At1g42960, Inner membrane localized protein, Arabidopsis thaliana

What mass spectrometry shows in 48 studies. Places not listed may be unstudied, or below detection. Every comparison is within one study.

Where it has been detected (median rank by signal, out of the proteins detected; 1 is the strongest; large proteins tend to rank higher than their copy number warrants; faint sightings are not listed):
cell suspension culture [no. 410 of 4800 (1 study)]
seed [no. 840 of 7800 (1 study)]
rosette [no. 670 of 4600 (2 studies, 630 to 700)]
dry seed [no. 570 of 2800 (1 study)]
shoot [no. 850 of 6000 (3 studies, 830 to 3900)]
cultured cells [no. 890 of 3500 (3 studies, 180 to 900)]
leaf [no. 700 of 2100 (9 studies, middle half 660 to 1100)]
seedling [no. 1000 of 3900 (14 studies, middle half 830 to 1300)]
whole plant [no. 1200 of 4800 (4 studies, 980 to 2100)]
mature pollen [no. 1200 of 3700 (1 study)]
embryo [no. 1100 of 1900 (1 study)]
leaf epidermis [no. 1600 of 3700 (1 study)]
seedling (Arabidopsis thaliana with Actinacidiphila cocklensis) [no. 1400 of 2400 (1 study)]
seedling (Arabidopsis thaliana with Actinacidiphila bryophytorum) [no. 1500 of 2400 (1 study)]
leaf epidermis (Arabidopsis thaliana with Fusarium graminearum) [no. 2000 of 3600 (1 study)]

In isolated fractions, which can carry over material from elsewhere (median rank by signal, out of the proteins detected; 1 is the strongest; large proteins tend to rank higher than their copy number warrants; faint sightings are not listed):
seed, monosomes [no. 260 of 6300 (1 study)]
seed, polysomes [no. 310 of 5300 (1 study)]
cell suspension culture, soluble fraction [no. 370 of 6000 (1 study)]
shoot, thylakoids [no. 430 of 2600 (1 study)]
leaf, thylakoid membranes [no. 350 of 1600 (2 studies, 320 to 380)]
cultured cells, clathrin-coated vesicles [no. 600 of 3400 (1 study)]
leaf, membranes [no. 760 of 2600 (1 study)]

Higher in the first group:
leaves of hydroponically grown Arabidopsis thaliana plants carrying dexamethasone-inducible Agrobacterium ipt (DEX:IPT); cold (5 °C, 7 days) at low light vs 20 °C at standard light, both with dexamethasone: 10×
leaves of hydroponically grown Arabidopsis thaliana plants carrying dexamethasone-inducible Agrobacterium ipt (DEX:IPT); cold (5 °C, 7 days) in the dark vs 20 °C at standard light, both with dexamethasone: 3.5×

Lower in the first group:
6-day-old Arabidopsis thaliana gun1-102 mutant seedlings; lincomycin vs untreated, in gun1-102 mutant: 2.5× (n=3)
Arabidopsis thaliana plants; carbon starvation vs control with carbon, in atg5 knockout: 1.8× (n=4)
Arabidopsis thaliana plants; carbon starvation vs control with carbon, in atg7 knockout: 1.6× (n=4)
Arabidopsis thaliana plants; carbon starvation vs control with carbon, in atg8 nine-gene mutant: 1.8× (n=4)

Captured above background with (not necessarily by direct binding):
anti-GFP pull-downs from three-week-old Arabidopsis thaliana plants; SWP73B-YFP pull-down vs YFP-only control: 2.6× (n=6)